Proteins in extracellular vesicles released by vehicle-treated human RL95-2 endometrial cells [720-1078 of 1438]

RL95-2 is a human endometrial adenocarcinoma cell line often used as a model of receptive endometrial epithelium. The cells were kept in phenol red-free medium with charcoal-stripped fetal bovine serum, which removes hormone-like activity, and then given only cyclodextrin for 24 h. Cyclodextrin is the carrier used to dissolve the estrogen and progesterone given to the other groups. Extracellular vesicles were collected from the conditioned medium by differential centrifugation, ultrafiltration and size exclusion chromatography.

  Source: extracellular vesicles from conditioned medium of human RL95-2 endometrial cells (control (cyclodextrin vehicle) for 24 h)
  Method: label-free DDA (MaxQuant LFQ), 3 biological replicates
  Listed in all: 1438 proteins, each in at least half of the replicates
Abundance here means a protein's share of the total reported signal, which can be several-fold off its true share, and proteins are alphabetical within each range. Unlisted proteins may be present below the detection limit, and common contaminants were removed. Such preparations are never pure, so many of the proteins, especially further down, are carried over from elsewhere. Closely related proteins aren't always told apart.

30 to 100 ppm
symbol	protein
A0A3Q1MHP4	
AARS1	Alanine--tRNA ligase, cytoplasmic
ABCC1	Multidrug resistance-associated protein 1
ACAN	Aggrecan core protein
ACO1	Cytoplasmic aconitate hydratase
ACTR1B	Beta-centractin
ADAM15	Disintegrin and metalloproteinase domain-containing protein 15
ADAM9	Disintegrin and metalloproteinase domain-containing protein 9
ADAMTSL4	ADAMTS-like protein 4
ADGRG1	Adhesion G-protein coupled receptor G1
ADGRG6	Adhesion G-protein coupled receptor G6
ADIRF	Adipogenesis regulatory factor
ADK	Adenosine kinase
AFDN	Afadin
AHCY	Adenosylhomocysteinase
AHCYL1/AHCYL2	S-adenosylhomocysteine hydrolase-like protein 1
AHSA1	Activator of 90 kDa heat shock protein ATPase homolog 1
AIDA	Axin interactor, dorsalization-associated protein
AIMP2	Aminoacyl tRNA synthase complex-interacting multifunctional protein 2
AKR1A1	Aldo-keto reductase family 1 member A1
AKT1	RAC-alpha serine/threonine-protein kinase
AKT2	RAC-beta serine/threonine-protein kinase
ALDH9A1	4-trimethylaminobutyraldehyde dehydrogenase
ALDOC	Fructose-bisphosphate aldolase C
ALPG	Alkaline phosphatase, germ cell type
ANP32A	Acidic leucine-rich nuclear phosphoprotein 32 family member A
ANXA3	Annexin A3
ANXA7	Annexin A7
AP1G1	AP-1 complex subunit gamma-1
AP2A1	AP-2 complex subunit alpha-1
AP2B1	AP-2 complex subunit beta
AP2M1	AP-2 complex subunit mu
AP2S1	AP-2 complex subunit sigma
APOBEC3C	DNA dC->dU-editing enzyme APOBEC-3C
APRT	Adenine phosphoribosyltransferase
ARG1	Arginase-1
ARPC1A	Actin-related protein 2/3 complex subunit 1A
ARPC4	Actin-related protein 2/3 complex subunit 4
ASNS	Asparagine synthetase [glutamine-hydrolyzing]
ATRN	Attractin
BAG6	Large proline-rich protein BAG6
BAIAP2	BAR/IMD domain-containing adapter protein 2
BPNT2	Golgi-resident adenosine 3',5'-bisphosphate 3'-phosphatase
BROX	BRO1 domain-containing protein BROX
BUB3	Mitotic checkpoint protein BUB3
CA2	Carbonic anhydrase 2
CAB39	Calcium-binding protein 39
CACYBP	Calcyclin-binding protein
CANX	Calnexin
CAPNS1	Calpain small subunit 1
CAPZA2	F-actin-capping protein subunit alpha-2
CARHSP1	Calcium-regulated heat-stable protein 1
CASK	Peripheral plasma membrane protein CASK
CCN1	CCN family member 1
CDC37	Hsp90 co-chaperone Cdc37
CDH3	Cadherin-3
CENPA	Histone H3-like centromeric protein A
CHMP1B	Charged multivesicular body protein 1b
CHMP2A	Charged multivesicular body protein 2a
CHMP6	Charged multivesicular body protein 6
CHP1	Calcineurin B homologous protein 1
CHST14	Carbohydrate sulfotransferase 14
CLDND1	Claudin domain-containing protein 1
CLIC3	Chloride intracellular channel protein 3
CLTCL1	Clathrin heavy chain 2
CNNM4	Metal transporter CNNM4
CNTN1	Contactin-1
COL1A1	Collagen alpha-1(I) chain
COLGALT1	Procollagen galactosyltransferase 1
COMT	Catechol O-methyltransferase
COPA	Coatomer subunit alpha
COPB2	Coatomer subunit beta'
COPE	Coatomer subunit epsilon
COPG1	Coatomer subunit gamma-1
COPS2	COP9 signalosome complex subunit 2
COPZ1	Coatomer subunit zeta-1
CORO1C	Coronin-1C
CRIP2	Cysteine-rich protein 2
CSF2RA	Granulocyte-macrophage colony-stimulating factor receptor subunit alpha
CST3	Cystatin-C
CXCL16	C-X-C motif chemokine 16
CYCS	Cytochrome c
DCTN1	Dynactin subunit 1
DCTN2	Dynactin subunit 2
DDB1	DNA damage-binding protein 1
DDT/DDTL	D-dopachrome decarboxylase
DDX3X	ATP-dependent RNA helicase DDX3X
DHX15	ATP-dependent RNA helicase DHX15
DIAPH1	Protein diaphanous homolog 1
DIPK2A	Divergent protein kinase domain 2A
DKC1	H/ACA ribonucleoprotein complex subunit DKC1
DNAJA2	DnaJ homolog subfamily A member 2
DNAJC5	DnaJ homolog subfamily C member 5
DNASE1L1	Deoxyribonuclease-1-like 1
DNM2	Dynamin-2
DSC2	Desmocollin-2
DSG2	Desmoglein-2
DSP	Desmoplakin
DUT	Deoxyuridine 5'-triphosphate nucleotidohydrolase, mitochondrial
EFTUD2	116 kDa U5 small nuclear ribonucleoprotein component
EIF2S1	Eukaryotic translation initiation factor 2 subunit 1
EIF3D	Eukaryotic translation initiation factor 3 subunit D
EIF3E	Eukaryotic translation initiation factor 3 subunit E
EIF3H	Eukaryotic translation initiation factor 3 subunit H
EIF3I	Eukaryotic translation initiation factor 3 subunit I
EIF3M	Eukaryotic translation initiation factor 3 subunit M
EIF4A3	Eukaryotic initiation factor 4A-III
EIF4G1	Eukaryotic translation initiation factor 4 gamma 1
ELOB	Elongin-B
ELOC	Elongin-C
EPHA2	Ephrin type-A receptor 2
EPHB3/EPHB4	Ephrin type-B receptor 3
EPHX1	Epoxide hydrolase 1
ERBB2	Receptor tyrosine-protein kinase erbB-2
ETF1	Eukaryotic peptide chain release factor subunit 1
EXT1	Exostosin-1
FAM234A	Protein FAM234A
FAT3	Protocadherin Fat 3
FDPS	Farnesyl pyrophosphate synthase
FKBP1A	Peptidyl-prolyl cis-trans isomerase FKBP1A
FMC1/LUC7L2	Protein FMC1 homolog
FTL	Ferritin light chain
FUT5/FUT3/FUT6	4-galactosyl-N-acetylglucosaminide 3-alpha-L-fucosyltransferase FUT5
G3BP1	Ras GTPase-activating protein-binding protein 1
G6PD	Glucose-6-phosphate 1-dehydrogenase
G8JKW7	
GAK	Cyclin-G-associated kinase
GAS1	Growth arrest-specific protein 1
GET3	ATPase GET3
GFPT1	Glutamine--fructose-6-phosphate aminotransferase [isomerizing] 1
GIPC1	PDZ domain-containing protein GIPC1
GLRX3	Glutaredoxin-3
GLUL	Glutamine synthetase
GNAI1	Guanine nucleotide-binding protein G(i) subunit alpha-1
GNAI2	Guanine nucleotide-binding protein G(i) subunit alpha-2
GNB4	Guanine nucleotide-binding protein subunit beta-4
GOLGA7	Golgin subfamily A member 7
GOT1	Aspartate aminotransferase, cytoplasmic
GPHN	Gephyrin
GRB2	Growth factor receptor-bound protein 2
GRHPR	Glyoxylate reductase/hydroxypyruvate reductase
HAT1	Histone acetyltransferase type B catalytic subunit
HEXB	Beta-hexosaminidase subunit beta
HLA-C	HLA class I histocompatibility antigen, C alpha chain
HMGN4	High mobility group nucleosome-binding domain-containing protein 4
HNRNPA2B1	Heterogeneous nuclear ribonucleoproteins A2/B1
HNRNPAB	Heterogeneous nuclear ribonucleoprotein A/B
HNRNPDL	Heterogeneous nuclear ribonucleoprotein D-like
HNRNPF	Heterogeneous nuclear ribonucleoprotein F
HNRNPH1/HNRNPH2	Heterogeneous nuclear ribonucleoprotein H
HNRNPM	Heterogeneous nuclear ribonucleoprotein M
HNRNPR	Heterogeneous nuclear ribonucleoprotein R
HRAS	GTPase HRas
HS6ST2	Heparan-sulfate 6-O-sulfotransferase 2
HSPA13	Heat shock 70 kDa protein 13
HSPH1	Heat shock protein 105 kDa
HUWE1	E3 ubiquitin-protein ligase HUWE1
IFI30	Gamma-interferon-inducible lysosomal thiol reductase
IGFBP5	Insulin-like growth factor-binding protein 5
ILF2	Interleukin enhancer-binding factor 2
ILF3	Interleukin enhancer-binding factor 3
ILK	Scaffold protein ILK
IMPDH2	Inosine-5'-monophosphate dehydrogenase 2
IPO4	Importin-4
IPO5	Importin-5
IPO7	Importin-7
ISYNA1	Inositol-3-phosphate synthase 1
ITGA2	Integrin alpha-2
IVL	Involucrin
KARS1	Lysine--tRNA ligase
KLC1	Kinesin light chain 1
KPNA2	Importin subunit alpha-1
LAMTOR1	Ragulator complex protein LAMTOR1
LAP3	Cytosol aminopeptidase
LARS1	Leucine--tRNA ligase, cytoplasmic
LASP1	LIM and SH3 domain protein 1
LIPG	Endothelial lipase
LMAN1	Protein ERGIC-53
LMNB1	Lamin-B1
LNPEP	Leucyl-cystinyl aminopeptidase
LRRC1	Leucine-rich repeat-containing protein 1
LRRC57	Leucine-rich repeat-containing protein 57
LYPLA2	Acyl-protein thioesterase 2
MAP4K4	Mitogen-activated protein kinase kinase kinase kinase 4
MAPK1	Mitogen-activated protein kinase 1
MARCKS	Myristoylated alanine-rich C-kinase substrate
MARS1	Methionine--tRNA ligase, cytoplasmic
MAT2A	S-adenosylmethionine synthase isoform type-2
MEAK7	MTOR-associated protein MEAK7
MFAP4	Microfibril-associated glycoprotein 4
MOB1A/MOB1B	MOB kinase activator 1A
MPP7	MAGUK p55 subfamily member 7
MRTO4	mRNA turnover protein 4 homolog
MSN	Moesin
MTPN	Myotrophin
MYH10	Myosin-10
MYO6	Unconventional myosin-VI
NAA15/NAA16	N-alpha-acetyltransferase 15, NatA auxiliary subunit
NANS	N-acetylneuraminate-9-phosphate synthase
NAPA	Alpha-soluble NSF attachment protein
NARS1	Asparagine--tRNA ligase, cytoplasmic
NASP	Nuclear autoantigenic sperm protein
NECTIN1	Nectin-1
NHERF1	Na(+)/H(+) exchange regulatory cofactor NHE-RF1
NHSL3	NHS-like protein 3
NIBAN2	Protein Niban 2
NONO	Non-POU domain-containing octamer-binding protein
NOTCH2	Neurogenic locus notch homolog protein 2
NOTCH3	Neurogenic locus notch homolog protein 3
NPEPPS/NPEPPSL1	Puromycin-sensitive aminopeptidase
NUCB1	Nucleobindin-1
OLA1	Obg-like ATPase 1
OLR1	Oxidized low-density lipoprotein receptor 1
OTUB1	Ubiquitin thioesterase OTUB1
PABPN1	Polyadenylate-binding protein 2
PAFAH1B1	Platelet-activating factor acetylhydrolase IB subunit beta
PAFAH1B2P68402	Platelet-activating factor acetylhydrolase IB subunit alpha2
PAFAH1B3	Platelet-activating factor acetylhydrolase IB subunit alpha1
PANX1	Pannexin-1
PCSK9	Proprotein convertase subtilisin/kexin type 9
PDCD10	Programmed cell death protein 10
PDPK1/PDPK2P	3-phosphoinositide-dependent protein kinase 1
PDXK	Pyridoxal kinase
PEF1	Peflin
PFKL	ATP-dependent 6-phosphofructokinase, liver type
PFN2	Profilin-2
PHLDA3	Pleckstrin homology-like domain family A member 3
PIGR	Polymeric immunoglobulin receptor
PKP3	Plakophilin-3
PLEKHB2	Pleckstrin homology domain-containing family B member 2
PLSCR1	Phospholipid scramblase 1
PLXNA1	Plexin-A1
PNP	Purine nucleoside phosphorylase
POLR2H	DNA-directed RNA polymerases I, II, and III subunit RPABC3
PPP1CC	Serine/threonine-protein phosphatase PP1-gamma catalytic subunit
PRKAR2A	cAMP-dependent protein kinase type II-alpha regulatory subunit
PRKDC	DNA-dependent protein kinase catalytic subunit
PROM2	Prominin-2
PRPF19	Pre-mRNA-processing factor 19
PRPF8	Pre-mRNA-processing-splicing factor 8
PRSS23	Serine protease 23
PRSS8	Prostasin
PSAT1	Phosphoserine aminotransferase
PSME3	Proteasome activator complex subunit 3
PTBP1	Polypyrimidine tract-binding protein 1
PTMA	Prothymosin alpha
PTP4A1/PTP4A2	Protein tyrosine phosphatase type IVA 1
PYGL/PYGM	Glycogen phosphorylase, liver form
QPRT	Nicotinate-nucleotide pyrophosphorylase [carboxylating]
RAB13	Ras-related protein Rab-13
RAB18	Ras-related protein Rab-18
RAB21	Ras-related protein Rab-21
RAB25	Ras-related protein Rab-25
RAB27B	Ras-related protein Rab-27B
RAD23B	UV excision repair protein RAD23 homolog B
RALB	Ras-related protein Ral-B
RANBP1	Ran-specific GTPase-activating protein
RANGAP1	Ran GTPase-activating protein 1
RAP2C	Ras-related protein Rap-2c
RBM39	RNA-binding protein 39
RCC1	Regulator of chromosome condensation
RCN1	Reticulocalbin-1
RECQL	ATP-dependent DNA helicase Q1
RELN	Reelin
RHAG	Ammonium transporter Rh type A
RHBDL2	Rhomboid-related protein 2
RHEB	GTP-binding protein Rheb
RHOF	Rho-related GTP-binding protein RhoF
RNPEP	Aminopeptidase B
RNPS1	RNA-binding protein with serine-rich domain 1
RPL22	Large ribosomal subunit protein eL22
RPL38	Large ribosomal subunit protein eL38
RPS10	Small ribosomal subunit protein eS10
RPS19	Small ribosomal subunit protein eS19
RPS21	Small ribosomal subunit protein eS21
RRAS	Ras-related protein R-Ras
RRBP1	Ribosome-binding protein 1
RTN4	Reticulon-4
S100A14	Protein S100-A14
SAR1A/SAR1B	Small COPII coat GTPase SAR1A
SCAMP1	Secretory carrier-associated membrane protein 1
SCAMP2	Secretory carrier-associated membrane protein 2
SCAMP3	Secretory carrier-associated membrane protein 3
SCARB2	Lysosome membrane protein 2
SCRIB	Protein scribble homolog
SDF4	45 kDa calcium-binding protein
SEPTIN9	Septin-9
SERPINH1	Serpin H1
SF3B1	Splicing factor 3B subunit 1
SKP1	S-phase kinase-associated protein 1
SLC30A1	Proton-coupled zinc antiporter SLC30A1
SLC39A10	Zinc transporter ZIP10
SLC39A14	Metal cation symporter ZIP14
SLC6A8	Sodium- and chloride-dependent creatine transporter 1
SLK	STE20-like serine/threonine-protein kinase
SND1	Staphylococcal nuclease domain-containing protein 1
SNX2	Sorting nexin-2
SORD	Sorbitol dehydrogenase
SORL1	Sortilin-related receptor
SPPL2A	Signal peptide peptidase-like 2A
SRC	Proto-oncogene tyrosine-protein kinase Src
SRRM1	Serine/arginine repetitive matrix protein 1
SRRT	Serrate RNA effector molecule homolog
SSB	Lupus La protein
SSRP1	FACT complex subunit SSRP1
STMN1	Stathmin
STXBP2	Syntaxin-binding protein 2
SUMO1	Small ubiquitin-related modifier 1
SUMO2/SUMO3	Small ubiquitin-related modifier 2
SUPT16H	FACT complex subunit SPT16
SVEP1	Sushi, von Willebrand factor type A, EGF and pentraxin domain-containing protein 1
SYPL1	Synaptophysin-like protein 1
TAOK3	Serine/threonine-protein kinase TAO3
TARS1	Threonine--tRNA ligase 1, cytoplasmic
TAX1BP3	Tax1-binding protein 3
TES	Testin
TFAP2D	Transcription factor AP-2-delta
TFG	Protein TFG
TGOLN2	Trans-Golgi network integral membrane protein 2
THSD4	Thrombospondin type-1 domain-containing protein 4
TIMP1	Metalloproteinase inhibitor 1
TM9SF2	Transmembrane 9 superfamily member 2
TM9SF3	Transmembrane 9 superfamily member 3
TMED10	Transmembrane emp24 domain-containing protein 10
TMEM237	Transmembrane protein 237
TNPO1/TNPO2	Transportin-1
TOLLIP	Toll-interacting protein
TPBG	Trophoblast glycoprotein
TPM3	Tropomyosin alpha-3 chain
TRA2B	Transformer-2 protein homolog beta
TRIP10	Cdc42-interacting protein 4
TRRAP	Transformation/transcription domain-associated protein
TSPAN15	Tetraspanin-15
TSPAN6	Tetraspanin-6
TTLL12	Tubulin--tyrosine ligase-like protein 12
TTYH3	Protein tweety homolog 3
TUBG1/TUBG2	Tubulin gamma-1 chain
U2AF2	Splicing factor U2AF 65 kDa subunit
UBE2D2	Ubiquitin-conjugating enzyme E2 D2
UBE2L3	Ubiquitin-conjugating enzyme E2 L3
UBE2N	Ubiquitin-conjugating enzyme E2 N
UBE2V2/UBE2V1	Ubiquitin-conjugating enzyme E2 variant 2
UBL3	Ubiquitin-like protein 3
UBR4	E3 ubiquitin-protein ligase UBR4
UGP2	UTP--glucose-1-phosphate uridylyltransferase
VAMP3/VAMP2	Vesicle-associated membrane protein 3
VANGL1	Vang-like protein 1
VARS1	Valine--tRNA ligase
VAT1	Synaptic vesicle membrane protein VAT-1 homolog
VPS26A	Vacuolar protein sorting-associated protein 26A
VPS29	Vacuolar protein sorting-associated protein 29
VPS37C	Vacuolar protein sorting-associated protein 37C
VPS4A/VPS4B	Vacuolar protein sorting-associated protein 4A
WDR26	WD repeat-containing protein 26
WDR5	WD repeat-containing protein 5
WDR77	Methylosome protein WDR77
XPO7	Exportin-7
ZDHHC5	Palmitoyltransferase ZDHHC5

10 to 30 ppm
gene	description
UBE2I	SUMO-conjugating enzyme UBC9